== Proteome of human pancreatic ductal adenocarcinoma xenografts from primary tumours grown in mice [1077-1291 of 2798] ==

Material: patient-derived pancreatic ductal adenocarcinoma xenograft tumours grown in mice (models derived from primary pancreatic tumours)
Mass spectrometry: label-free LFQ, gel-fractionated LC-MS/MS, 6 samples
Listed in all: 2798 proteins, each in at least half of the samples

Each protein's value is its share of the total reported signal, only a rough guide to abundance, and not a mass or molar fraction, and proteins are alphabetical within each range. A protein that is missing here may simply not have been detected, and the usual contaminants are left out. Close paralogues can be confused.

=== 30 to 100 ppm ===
symbol	matched species
ABCC3	Homo sapiens
ACAA1	Homo sapiens
ADI1	Homo sapiens
AGPS	Homo sapiens
AHCY	Homo sapiens
AHSA1	Homo sapiens
AK3	Homo sapiens
Akr1b7	Mus musculus
Akr1b8	Mus musculus
AKR7A2	Homo sapiens
ANXA8	Homo sapiens
AP1B1	Homo sapiens
AP3D1	Homo sapiens
ARFIP1	Homo sapiens
ASAH1	Homo sapiens
ATL3	Homo sapiens
Atl3/Atl1	Mus musculus
Atp5pb	Mus musculus
BAX	Homo sapiens
BDH2	Homo sapiens
BID	Homo sapiens
Blvra	Mus musculus
BROX	Homo sapiens
BSG	Homo sapiens
Ca2	Mus musculus
CAPRIN1	Homo sapiens
CCAR2	Homo sapiens
CD63	Homo sapiens
CDK1	Homo sapiens
Cfi	Mus musculus
CHCHD2/CHCHD2P9	Homo sapiens
Chmp3	Mus musculus
CNOT9	Homo sapiens
COLGALT1	Homo sapiens
Cops8	Mus musculus
Coro1b	Mus musculus
COX17	Homo sapiens
COX20	Homo sapiens
Cox5b	Mus musculus
Cox7a2	Mus musculus
CPNE1	Homo sapiens
CPT1A	Homo sapiens
Crip2	Mus musculus
CRK	Homo sapiens
Dazap1	Mus musculus
Dbnl	Mus musculus
DCTN2	Homo sapiens
DIABLO	Homo sapiens
DKC1	Homo sapiens
Dlat	Mus musculus
DNPEP	Homo sapiens
DPM1	Homo sapiens
Eef1b	Mus musculus
EHD2	Homo sapiens
EIF2A	Homo sapiens
EIF3G	Homo sapiens
Eif4g2	Mus musculus
EMD	Homo sapiens
EML2	Homo sapiens
EPS8L1	Homo sapiens
ERGIC1	Homo sapiens
FAF2	Homo sapiens
FARSA	Homo sapiens
FDX1	Homo sapiens
Fetub	Mus musculus
Fhl1	Mus musculus
Fkbp10	Mus musculus
FLOT1	Homo sapiens
FUBP3	Homo sapiens
GLTP	Homo sapiens
Glud1	Mus musculus
Gmppb	Mus musculus
GMPS	Homo sapiens
Gnaq	Mus musculus
GPRC5A	Homo sapiens
GUSB	Homo sapiens
H2-K1	Mus musculus
HEBP1	Homo sapiens
HIBADH	Homo sapiens
Hnrnpu	Mus musculus
HP1BP3	Homo sapiens
HSD17B2	Homo sapiens
HSD17B8	Homo sapiens
Hspb1	Mus musculus
IMPA1	Homo sapiens
ISOC2	Homo sapiens
ITGB2	Homo sapiens
Itih1	Mus musculus
KIF13B/STARD9	Homo sapiens
Lamp2	Mus musculus
Lamtor5	Mus musculus
LMAN1	Homo sapiens
Lrg1	Mus musculus
LRRC47	Homo sapiens
Lxn	Mus musculus
Marcks	Mus musculus
Mdh1	Mus musculus
METAP1	Homo sapiens
Mgll	Mus musculus
MPST	Homo sapiens
MRPL53	Homo sapiens
MTAP	Homo sapiens
MTDH	Homo sapiens
MTX2	Homo sapiens
MYCBP	Homo sapiens
MYO18A	Homo sapiens
MYO1E	Homo sapiens
MYO6	Homo sapiens
NCEH1	Homo sapiens
Ncl	Mus musculus
NCLN	Homo sapiens
Ndufa5	Mus musculus
NDUFB9	Homo sapiens
NDUFC2/NDUFC2-KCTD14	Homo sapiens
NDUFS5	Homo sapiens
NDUFS6	Homo sapiens
NHP2	Homo sapiens
NME3	Homo sapiens
NNT	Homo sapiens
NT5C	Homo sapiens
NUP93	Homo sapiens
Oat	Mus musculus
OCIAD1	Homo sapiens
OLFM4	Homo sapiens
Park7	Mus musculus
PCNP	Homo sapiens
PCYOX1	Homo sapiens
Pdlim1	Mus musculus
Pdlim5	Mus musculus
PEPD	Homo sapiens
Pgls	Mus musculus
PGM2L1	Homo sapiens
PHPT1	Homo sapiens
PNPO	Homo sapiens
PPP1R7	Homo sapiens
Ppt1	Mus musculus
Prdx3	Mus musculus
PRKAR2A	Homo sapiens
Prxl2b	Mus musculus
PSMB6	Homo sapiens
Psmb7	Mus musculus
Psmd9	Mus musculus
Psme1	Mus musculus
PTGR1	Homo sapiens
PTRH2	Homo sapiens
PTRHD1	Homo sapiens
PYCR3	Homo sapiens
PYGL	Homo sapiens
PYM1	Homo sapiens
Rab5c	Mus musculus
Rbbp9	Mus musculus
Rbp4	Mus musculus
Rnase4	Mus musculus
RNASET2	Homo sapiens
RNF213	Homo sapiens
RPIA	Homo sapiens
Rpl14	Mus musculus
Rpl6	Mus musculus
Rpn1	Mus musculus
Rps21	Mus musculus
RPS6KA1	Homo sapiens
Rtn4	Mus musculus
Samhd1	Mus musculus
SAMM50	Homo sapiens
SARG	Homo sapiens
SCAMP2	Homo sapiens
SCARB2	Homo sapiens
SCFD1	Homo sapiens
SDF2L1	Homo sapiens
SEPTIN8	Homo sapiens
Sh3bgrl	Mus musculus
Slc25a3	Mus musculus
Slc35a4	Mus musculus
SLC3A2	Homo sapiens
SNAP23	Homo sapiens
Snd1	Mus musculus
Snx1	Mus musculus
SPCS1	Homo sapiens
Sptbn1	Mus musculus
Sri	Mus musculus
SRSF9	Homo sapiens
Ssr4	Mus musculus
Suclg1	Mus musculus
SULT1A4	Homo sapiens
SYPL1	Homo sapiens
TACO1	Homo sapiens
Tcirg1	Mus musculus
THRAP3	Homo sapiens
TINAGL1	Homo sapiens
TJP2	Homo sapiens
TMEM109	Homo sapiens
TMEM33	Homo sapiens
TMEM43	Homo sapiens
TMT1A	Homo sapiens
TOLLIP	Homo sapiens
TOMM22	Homo sapiens
TPP1	Homo sapiens
Tppp3	Mus musculus
TPR	Homo sapiens
TRIM25	Homo sapiens
TRMT112	Homo sapiens
Try10	Mus musculus
TSPAN1	Homo sapiens
TSPO	Homo sapiens
TSTD1	Homo sapiens
UBA2	Homo sapiens
UBA6	Homo sapiens
UBE2V1	Homo sapiens
Ugt1a7/Ugt1a9/Ugt1a1	Mus musculus
UMPS	Homo sapiens
Uqcrb	Mus musculus
Vapa	Mus musculus
VPS26A	Homo sapiens
VPS28	Homo sapiens
VPS4B	Homo sapiens